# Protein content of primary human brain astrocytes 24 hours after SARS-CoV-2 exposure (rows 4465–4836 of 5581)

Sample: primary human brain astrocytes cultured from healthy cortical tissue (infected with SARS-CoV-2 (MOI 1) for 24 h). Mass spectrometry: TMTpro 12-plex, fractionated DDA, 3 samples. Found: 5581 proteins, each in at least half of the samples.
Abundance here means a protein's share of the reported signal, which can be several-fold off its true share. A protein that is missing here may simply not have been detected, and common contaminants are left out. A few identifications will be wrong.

4465. GPR89B  9.4 ppm
4466. STX6  9.4 ppm
4467. MRPS24  9.4 ppm
4468. APBB1  9.4 ppm
4469. SMYD5  9.4 ppm
4470. CTDSPL2  9.4 ppm
4471. RBM34  9.4 ppm
4472. POP7  9.4 ppm
4473. MME  9.4 ppm
4474. ALDH1A2  9.3 ppm
4475. SLC1A3  9.3 ppm
4476. SDAD1  9.3 ppm
4477. LONP2  9.3 ppm
4478. MAMDC2  9.3 ppm
4479. FXN  9.3 ppm
4480. FRMD8  9.3 ppm
4481. NOSIP  9.2 ppm
4482. UST  9.2 ppm
4483. COL8A2  9.2 ppm
4484. RCOR1  9.2 ppm
4485. USP15  9.2 ppm
4486. GNE  9.2 ppm
4487. PROCR  9.2 ppm
4488. ST7  9.2 ppm
4489. ITCH  9.2 ppm
4490. ERI3  9.2 ppm
4491. RFT1  9.2 ppm
4492. DHRSX  9.2 ppm
4493. SEPHS2  9.2 ppm
4494. TAGLN3  9.2 ppm
4495. CFAP47  9.2 ppm
4496. IFITM3  9.2 ppm
4497. FADS1  9.2 ppm
4498. FBH1  9.1 ppm
4499. MON2  9.1 ppm
4500. POLR1D  9.1 ppm
4501. CERT1  9.1 ppm
4502. CYBRD1  9.1 ppm
4503. VPS52  9.1 ppm
4504. PFKFB3  9.1 ppm
4505. ADAMTS12  9.1 ppm
4506. CCZ1B  9.1 ppm
4507. CPVL  9.1 ppm
4508. CIAO2B  9.1 ppm
4509. HINT3  9.1 ppm
4510. BMP2K  9.1 ppm
4511. MED14  9 ppm
4512. TRUB1  9 ppm
4513. SLC25A25  9 ppm
4514. COPZ2  9 ppm
4515. BROX  9 ppm
4516. ANAPC2  9 ppm
4517. AARSD1  9 ppm
4518. MDC1  9 ppm
4519. WASHC3  9 ppm
4520. PKN1  9 ppm
4521. LRRC8D  9 ppm
4522. METTL9  9 ppm
4523. TRAPPC1  9 ppm
4524. NHS  9 ppm
4525. DHX40  8.9 ppm
4526. RNF121  8.9 ppm
4527. RAB33B  8.9 ppm
4528. RABGGTA  8.9 ppm
4529. ALDH1L1  8.9 ppm
4530. RBM15B  8.9 ppm
4531. UNC119B  8.9 ppm
4532. KLC4  8.9 ppm
4533. MOB3A  8.9 ppm
4534. PPP4C  8.9 ppm
4535. NOMO3  8.9 ppm
4536. RHOBTB3  8.9 ppm
4537. BICD1  8.9 ppm
4538. DNAJB5  8.8 ppm
4539. RFX5  8.8 ppm
4540. SLC1A4  8.8 ppm
4541. DVL2  8.8 ppm
4542. GTPBP10  8.8 ppm
4543. ALAD  8.8 ppm
4544. GNAO1  8.8 ppm
4545. PPP3CB  8.8 ppm
4546. CNNM4  8.8 ppm
4547. PLA2R1  8.8 ppm
4548. CHPT1  8.8 ppm
4549. FOXRED1  8.8 ppm
4550. DOK1  8.8 ppm
4551. LRCH4  8.8 ppm
4552. BAZ2A  8.7 ppm
4553. SLC9A1  8.7 ppm
4554. METTL1  8.7 ppm
4555. NFYC  8.7 ppm
4556. CETN3  8.7 ppm
4557. TIMP2  8.7 ppm
4558. ABHD17B  8.7 ppm
4559. ZMYM4  8.7 ppm
4560. LRP12  8.7 ppm
4561. SYS1  8.7 ppm
4562. SHARPIN  8.7 ppm
4563. PDSS1  8.7 ppm
4564. MYO5B  8.6 ppm
4565. SELENOM  8.6 ppm
4566. ZDHHC2  8.6 ppm
4567. PLXNB3  8.6 ppm
4568. THUMPD3  8.6 ppm
4569. COL16A1  8.6 ppm
4570. HSD3B7  8.6 ppm
4571. HPF1  8.6 ppm
4572. SPEN  8.6 ppm
4573. ARHGAP29  8.6 ppm
4574. CBR3  8.6 ppm
4575. KANK1  8.6 ppm
4576. DPY19L3  8.6 ppm
4577. WDR37  8.6 ppm
4578. TMEM87B  8.5 ppm
4579. ITFG1  8.5 ppm
4580. ATG16L1  8.5 ppm
4581. TTC9C  8.5 ppm
4582. INTS14  8.5 ppm
4583. KCT2  8.5 ppm
4584. ALKBH5  8.5 ppm
4585. SLC2A8  8.5 ppm
4586. VPS13D  8.5 ppm
4587. ARMC9  8.5 ppm
4588. TXNDC9  8.5 ppm
4589. DRAM2  8.5 ppm
4590. ARFGEF2  8.5 ppm
4591. RACGAP1  8.5 ppm
4592. JMJD6  8.5 ppm
4593. SLC22A23  8.4 ppm
4594. PNPLA8  8.4 ppm
4595. TDRKH  8.4 ppm
4596. NAAA  8.4 ppm
4597. PDK2  8.4 ppm
4598. STRBP  8.4 ppm
4599. CHMP7  8.4 ppm
4600. AHCYL2  8.4 ppm
4601. NAA20  8.4 ppm
4602. USP54  8.4 ppm
4603. TTL  8.4 ppm
4604. DENND4C  8.4 ppm
4605. FBXL20  8.4 ppm
4606. MLYCD  8.4 ppm
4607. CXXC1  8.4 ppm
4608. ARHGAP35  8.4 ppm
4609. FBXO38  8.3 ppm
4610. TAF7  8.3 ppm
4611. SFSWAP  8.3 ppm
4612. CSNK1G2  8.3 ppm
4613. NOL12  8.3 ppm
4614. SUGCT  8.3 ppm
4615. SLFN11  8.2 ppm
4616. MAP4K5  8.2 ppm
4617. TRIM2  8.2 ppm
4618. TFCP2  8.2 ppm
4619. LHPP  8.2 ppm
4620. COIL  8.2 ppm
4621. BBX  8.2 ppm
4622. TMT1B  8.2 ppm
4623. MYO15A  8.2 ppm
4624. TOMM40L  8.2 ppm
4625. FAM136A  8.2 ppm
4626. MPDU1  8.2 ppm
4627. MCOLN1  8.2 ppm
4628. GTF2H3  8.2 ppm
4629. MAEA  8.1 ppm
4630. SLC39A13  8.1 ppm
4631. ZNF148  8.1 ppm
4632. LYPLAL1  8.1 ppm
4633. APTX  8.1 ppm
4634. UHRF1  8.1 ppm
4635. PTPRG  8.1 ppm
4636. UCK2  8.1 ppm
4637. WDR6  8.1 ppm
4638. IGBP1  8 ppm
4639. TMEM104  8 ppm
4640. MIEN1  8 ppm
4641. TM7SF3  8 ppm
4642. SHROOM3  8 ppm
4643. AMPD3  8 ppm
4644. SDK1  8 ppm
4645. KIF27  8 ppm
4646. ZFAND1  8 ppm
4647. DDI2  8 ppm
4648. SFXN4  8 ppm
4649. ZNF362  8 ppm
4650. VPS33B  8 ppm
4651. HAUS5  8 ppm
4652. MAFG  7.9 ppm
4653. UAP1L1  7.9 ppm
4654. MAP3K20  7.9 ppm
4655. OGFOD1  7.9 ppm
4656. CA2  7.9 ppm
4657. RRM2  7.9 ppm
4658. UBE2D1  7.9 ppm
4659. PPIP5K2  7.9 ppm
4660. YIPF3  7.9 ppm
4661. OSGEP  7.9 ppm
4662. HMBS  7.9 ppm
4663. BACE2  7.8 ppm
4664. STC2  7.8 ppm
4665. CCDC186  7.8 ppm
4666. LZTFL1  7.8 ppm
4667. LIG4  7.8 ppm
4668. AFF4  7.8 ppm
4669. CASC3  7.8 ppm
4670. STEAP2  7.8 ppm
4671. TMEM222  7.8 ppm
4672. NDUFB8  7.8 ppm
4673. DGAT1  7.7 ppm
4674. ACTA1  7.7 ppm
4675. CYB5D2  7.7 ppm
4676. EVI5  7.7 ppm
4677. PEX12  7.7 ppm
4678. PINX1  7.7 ppm
4679. RAP1BL  7.7 ppm
4680. DNAJB9  7.7 ppm
4681. PIP4P1  7.7 ppm
4682. ELP1  7.7 ppm
4683. MBNL2  7.7 ppm
4684. ABHD4  7.7 ppm
4685. DCTN5  7.7 ppm
4686. PACC1  7.7 ppm
4687. ATF7IP  7.7 ppm
4688. PFDN5  7.7 ppm
4689. MKI67  7.7 ppm
4690. GGT5  7.6 ppm
4691. FOLH1  7.6 ppm
4692. VPS53  7.6 ppm
4693. EDC3  7.6 ppm
4694. NAV1  7.6 ppm
4695. RWDD4  7.6 ppm
4696. PRKAB2  7.6 ppm
4697. CDC40  7.6 ppm
4698. GPHN  7.6 ppm
4699. FCHO2  7.6 ppm
4700. SRP19  7.6 ppm
4701. C1QTNF3  7.5 ppm
4702. NCAPD2  7.5 ppm
4703. BST2  7.5 ppm
4704. MYORG  7.5 ppm
4705. APCDD1L  7.5 ppm
4706. IRS1  7.5 ppm
4707. SNF8  7.4 ppm
4708. VCPIP1  7.4 ppm
4709. CDC34  7.4 ppm
4710. BRMS1L  7.4 ppm
4711. CDKAL1  7.4 ppm
4712. MT-ND4  7.4 ppm
4713. DLG3  7.4 ppm
4714. SCARF2  7.4 ppm
4715. AKT2  7.4 ppm
4716. FAR1  7.4 ppm
4717. COLGALT2  7.4 ppm
4718. LRCH3  7.4 ppm
4719. LDB1  7.4 ppm
4720. FHOD3  7.4 ppm
4721. PRKRIP1  7.4 ppm
4722. RTF2  7.3 ppm
4723. SLC25A15  7.3 ppm
4724. CAMK1  7.3 ppm
4725. REXO4  7.3 ppm
4726. UNC13B  7.3 ppm
4727. ARSD  7.3 ppm
4728. PUS10  7.3 ppm
4729. BIRC6  7.3 ppm
4730. MST1R  7.3 ppm
4731. NSMCE3  7.3 ppm
4732. MRPS21  7.3 ppm
4733. C5orf24  7.2 ppm
4734. PPP2R5C  7.2 ppm
4735. POMGNT1  7.2 ppm
4736. ZNF512B  7.2 ppm
4737. THBS2  7.2 ppm
4738. CTDP1  7.2 ppm
4739. MBD2  7.2 ppm
4740. STRA6  7.2 ppm
4741. CNOT11  7.2 ppm
4742. VRK2  7.2 ppm
4743. MED20  7.1 ppm
4744. RPS6KA1  7.1 ppm
4745. DIP2A  7.1 ppm
4746. COMMD8  7.1 ppm
4747. PCBP3  7.1 ppm
4748. WDR47  7.1 ppm
4749. SSH3  7.1 ppm
4750. NOP53  7.1 ppm
4751. NEK6  7.1 ppm
4752. PIK3R2  7.1 ppm
4753. MAPK4  7.1 ppm
4754. DPYS  7 ppm
4755. DPY19L1  7 ppm
4756. DHX38  7 ppm
4757. NDE1  7 ppm
4758. ATP11A  7 ppm
4759. SPAG7  7 ppm
4760. LSM1  7 ppm
4761. RBMX2  7 ppm
4762. CCDC154  7 ppm
4763. HSD17B7  7 ppm
4764. ALG11  7 ppm
4765. SCARB1  7 ppm
4766. RTL8B  7 ppm
4767. MNAT1  7 ppm
4768. NACAD  7 ppm
4769. TRAPPC10  7 ppm
4770. KAT7  7 ppm
4771. OFD1  6.9 ppm
4772. TOE1  6.9 ppm
4773. NISCH  6.9 ppm
4774. DDX19A  6.9 ppm
4775. C1QTNF5  6.9 ppm
4776. WDR41  6.9 ppm
4777. SLC38A9  6.9 ppm
4778. BORCS6  6.9 ppm
4779. APOBEC3C  6.9 ppm
4780. NUMBL  6.9 ppm
4781. STXBP2  6.9 ppm
4782. ZNF830  6.9 ppm
4783. COMMD10  6.9 ppm
4784. CCM2  6.8 ppm
4785. RAF1  6.8 ppm
4786. BLTP2  6.8 ppm
4787. TAOK2  6.8 ppm
4788. KIFBP  6.8 ppm
4789. SLC35B1  6.8 ppm
4790. GEMIN4  6.8 ppm
4791. SARM1  6.8 ppm
4792. CELF2  6.8 ppm
4793. MAPKAPK2  6.7 ppm
4794. SYNE3  6.7 ppm
4795. MSL1  6.7 ppm
4796. TMOD1  6.7 ppm
4797. STK25  6.7 ppm
4798. TEFM  6.7 ppm
4799. PROM1  6.7 ppm
4800. ETFRF1  6.7 ppm
4801. ENY2  6.6 ppm
4802. TECPR1  6.6 ppm
4803. LETMD1  6.6 ppm
4804. MAOB  6.6 ppm
4805. DIP2C  6.6 ppm
4806. TXNDC11  6.6 ppm
4807. BAD  6.6 ppm
4808. PACSIN1  6.6 ppm
4809. TMEM62  6.6 ppm
4810. CRYZL1  6.6 ppm
4811. CLN3  6.6 ppm
4812. RAB6C  6.6 ppm
4813. ATRAID  6.5 ppm
4814. DVL3  6.5 ppm
4815. ADGRL2  6.5 ppm
4816. USP46  6.5 ppm
4817. TPD52L1  6.5 ppm
4818. METTL16  6.5 ppm
4819. TMCC1  6.5 ppm
4820. MGLL  6.5 ppm
4821. LRSAM1  6.5 ppm
4822. RIPK1  6.5 ppm
4823. PHF23  6.5 ppm
4824. HAX1  6.5 ppm
4825. ZNFX1  6.5 ppm
4826. ATP9A  6.5 ppm
4827. POLG2  6.5 ppm
4828. ZNF787  6.5 ppm
4829. GLDC  6.5 ppm
4830. NHLRC3  6.5 ppm
4831. ARHGEF6  6.4 ppm
4832. SUZ12  6.4 ppm
4833. SMC5  6.4 ppm
4834. NCKAP5L  6.4 ppm
4835. REEP2  6.4 ppm
4836. WDR20  6.4 ppm